# Rattus norvegicus Myh10 Myosin-10

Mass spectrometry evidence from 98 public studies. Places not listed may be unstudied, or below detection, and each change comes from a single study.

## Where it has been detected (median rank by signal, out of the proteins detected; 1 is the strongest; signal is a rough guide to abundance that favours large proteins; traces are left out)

* neurointermediate lobe of pituitary: #46 of 7400 (2 studies, 43 to 49)
* biotube graft: #22 of 1600 (1 study)
* cardiomyocyte-neuron co-culture: #34 of 2500 (1 study)
* lateral septum: #48 of 3800 (1 study)
* cardiac fibroblasts: #42 of 2800 (1 study)
* primitive heart tube: #78 of 7100 (1 study)
* bone marrow mesenchymal stromal cells: #100 of 7300 (1 study)
* medial prefrontal cortex: #86 of 4500 (1 study)
* lung: #100 of 5100 (3 studies, 66 to 630)
* heart primordium: #130 of 7200 (1 study)
* medial amygdala: #130 of 4500 (1 study)
* cortical neurons: #120 of 3300 (2 studies, 34 to 200)
* hippocampus: #150 of 4400 (9 studies, middle half 73 to 260)
* astrocytes: #110 of 2200 (2 studies, 100 to 120)
* frontal cortex: #180 of 5800 (2 studies, 54 to 320)
* R28 cells: #200 of 4200 (1 study)
* glomerulus: #250 of 6200 (1 study)
* neocortex: #200 of 3300 (1 study)
* cardiomyocytes: #220 of 3500 (4 studies, 44 to 640)
* Sertoli cells: #250 of 4400 (1 study)
* oligodendrocyte precursor cells: #250 of 3400 (1 study)
* cerebellum molecular layer: #320 of 5100 (1 study)
* visual cortex: #210 of 1900 (1 study)
* INS-1 832/13 cells: #290 of 3200 (1 study)
* nucleus accumbens: #420 of 5900 (2 studies, 90 to 740)
* prostate: #340 of 3900 (1 study)
* cerebellar white matter: #380 of 4900 (1 study)
* submandibular gland: #430 of 4700 (1 study)
* INS-1 cells: #450 of 5000 (1 study)
* trigeminal ganglion: #450 of 4800 (1 study)
* brain: #360 of 3000 (8 studies, middle half 220 to 440)
* C6 cells: #260 of 1300 (1 study)
* cerebral cortex: #460 of 3900 (1 study)
* PC12 cells: #460 of 3600 (3 studies, 110 to 540)
* kidney tubules: #650 of 5900 (1 study)
* spermatids: #570 of 4200 (1 study)
* NR8383 cells: #530 of 3700 (2 studies, 440 to 620)
* spinal dorsal horn: #380 of 1700 (1 study)
* periodontal ligament: #230 of 600 (1 study)
* skeletal muscle: #480 of 2600 (2 studies, 320 to 640)
* spinal cord: #760 of 6200 (3 studies, 150 to 1300)
* heart ventricle: #450 of 2100 (1 study)
* ependymal cells: #330 of 1100 (1 study)
* atrial cardiomyocytes: #700 of 4400 (1 study)
* kidney: #700 of 4000 (6 studies, 320 to 1400)
* spermatocytes: #740 of 4300 (1 study)
* liver: #700 of 3300 (9 studies, middle half 510 to 930)
* cultured neuronal cells: #1000 of 6300 (1 study)
* spleen: #680 of 2600 (1 study)
* testis: #750 of 3000 (4 studies, 600 to 2000)
* heart: #950 of 4400 (7 studies, 760 to 1100)
* muscle: #730 of 1400 (1 study)
* INS-1E cells: #1600 of 6300 (2 studies, 780 to 2500)
* NR8383 macrophages: #800 of 1300 (1 study)
* heart left ventricle: #1300 of 3300 (4 studies, 880 to 1900)
* cochlea: #1100 of 2000 (1 study)
* primary hepatocytes: #1100 of 2200 (1 study)

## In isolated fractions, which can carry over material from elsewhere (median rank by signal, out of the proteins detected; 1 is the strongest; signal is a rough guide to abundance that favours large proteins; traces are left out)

* frontal cortex, synaptosomes: #43 of 6700 (1 study)
* prefrontal cortex, synaptosomes: #58 of 1800 (1 study)
* hippocampus, synaptoneurosomes: #93 of 3800 (1 study)
* precision-cut lung slices, culture medium: #25 of 220 (1 study)
* cultured neurons, membranes: #91 of 2300 (1 study)
* PC12 cells, culture medium: #93 of 1600 (2 studies, 77 to 110)
* L6 myoblasts, membranes: #190 of 6200 (1 study)
* striatum, membranes: #240 of 2400 (1 study)
* cardiomyocytes, membranes and myofilaments: #220 of 1500 (1 study)
* spermatids, manchette: #260 of 1700 (1 study)
* prefrontal cortex, non-synaptic mitochondria: #280 of 960 (1 study)
* cultured neuronal cells, culture medium: #550 of 2900 (1 study)
* INS-1E cells, cytoplasm: #1200 of 6800 (1 study)

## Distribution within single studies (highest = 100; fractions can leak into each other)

* lung 100, brain 52, kidney 20, testis 14, down to liver 4
* lung 100, skeletal muscle 40, kidney 23, testis 19
* fractions of INS-1E cells: cytoplasm 100, whole 31, nucleus 17, membranes 12

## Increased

* right brain hemisphere of postnatal day 7 Wistar rat pups; hypoxia-ischemia with placebo vs sham surgery: 1.9-fold (n=12)
* heart tissue of rats; myocardial infarction vs sham operation, 15 days after operation: quantified only in MI day 15 (n=3)
* heart tissue of rats; 15 days vs day of myocardial infarction, untreated: quantified only in MI day 15 (n=3)
* neonatal rat ventricular myocytes in culture; Tbx18 transduction vs GFP transduction: 1.4-fold (n=5)

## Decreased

* membrane-enriched fraction of rat L6 myoblast cell line differentiated into myotubes; 7-day myotubes vs undifferentiated myoblasts: 1.5-fold (n=3)
* lung tissue of rats; 3 h after oleic acid vs before treatment: 1.6-fold (n=3)
* primary oligodendrocyte precursor cells from neonatal rat cortex, differentiated in culture; 6 days of differentiation vs undifferentiated: 1.7-fold (n=2)

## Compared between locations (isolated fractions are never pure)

* Rattus norvegicus; brain vs liver: quantified only in brain (n=3)
* Rattus norvegicus; C6 glioma cells vs astrocytes: 5.9-fold lower (n=11)
* Rattus norvegicus; cardiac fibroblasts vs cardiomyocytes: 2-fold higher (n=3)
* Rattus norvegicus INS-1E cells; cytoplasm vs total lysate: 2.4-fold higher (n=3)
* Rattus norvegicus INS-1E cells; membrane fraction vs total lysate: 2.8-fold lower (n=3)
* Rattus norvegicus INS-1E cells; nucleus vs total lysate: 1.9-fold lower (n=3)
* Rattus norvegicus; kidney vs lung: 4.5-fold lower (n=8, technical repeats)
* Rattus norvegicus; kidney vs liver: quantified only in kidney (n=3)
* Rattus norvegicus; tubules vs glomeruli, after ex vivo perifusion: 3-fold lower (n=3)
* Rattus norvegicus; liver vs brain: 14-fold lower (n=8, technical repeats)
* Rattus norvegicus; lung vs kidney: 4.1-fold higher (n=4)
* Rattus norvegicus; testis vs liver, both fresh frozen: 1.5-fold lower (n=4)

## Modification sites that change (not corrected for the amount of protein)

* S1935 phosphorylation (Q9JLT0): differentiated rat L6 myotubes; aripiprazole vs untreated: 2-fold lower (n=4)
* S1935 phosphorylation (Q9JLT0): differentiated rat L6 myotubes; thapsigargin vs untreated: 8.7-fold higher (n=4)
* S1952 phosphorylation (Q9JLT0): differentiated rat L6 myotubes; DNP vs untreated: 1.7-fold lower (n=4)
* S1952 phosphorylation (Q9JLT0): differentiated rat L6 myotubes; hyperosmotic stress vs untreated: 1.7-fold lower (n=3)
* S1956 phosphorylation (Q9JLT0): differentiated rat L6 myotubes; hyperosmotic stress vs untreated: 1.6-fold lower (n=3)